MANF (Mesencephalic astrocyte-derived neurotrophic factor) in Bos taurus

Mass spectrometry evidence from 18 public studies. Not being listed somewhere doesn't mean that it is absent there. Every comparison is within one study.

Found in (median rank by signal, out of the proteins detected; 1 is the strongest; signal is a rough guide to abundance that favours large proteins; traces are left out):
  testis  no. 240 of 4400 (1 study)
  cumulus cells  no. 170 of 2100 (1 study)
  rumen wall  no. 120 of 560 (1 study)
  myoblasts  no. 410 of 4800 (1 study)
  anterior pituitary  no. 480 of 3800 (1 study)
  granulosa cells  no. 520 of 4100 (1 study)
  corpus luteum  no. 370 of 1700 (1 study)
  oocytes  no. 230 of 560 (1 study)
  liver  no. 290 of 720 (1 study)
  MDBK cells (Bos taurus with Caprine alphaherpesvirus 1)  no. 810 of 3100 (1 study)
  MDBK cells  no. 840 of 3100 (1 study)
  rumen epithelium  no. 1100 of 3000 (1 study)
  endometrial epithelial cells  no. 1100 of 1700 (1 study)
  submandibular gland  no. 1500 of 3100 (1 study)
  8-12 cell embryo  no. 1100 of 1600 (1 study)
  sperm  no. 1600 of 2500 (1 study)
  arcuate nucleus  no. 2200 of 4300 (1 study)
  kidney  no. 2600 of 5200 (1 study)

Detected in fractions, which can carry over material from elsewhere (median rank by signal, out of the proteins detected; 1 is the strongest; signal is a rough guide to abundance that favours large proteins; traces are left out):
  oviduct, decellularized extracellular matrix  no. 350 of 2500 (1 study)
  rod outer segments, membranes  no. 830 of 2900 (1 study)

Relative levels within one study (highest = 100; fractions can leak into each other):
  oviduct decellularized extracellular matrix 100, ovarian medulla decellularized extracellular matrix 25

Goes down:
  corpus luteum of German Fleckvieh dairy cows; pregnancy month >7 vs month 1-2: 5.1× (n=8)
  bovine endometrial epithelial cells in culture; DPPA3 mRNA transfection vs control: 2.8× (n=3)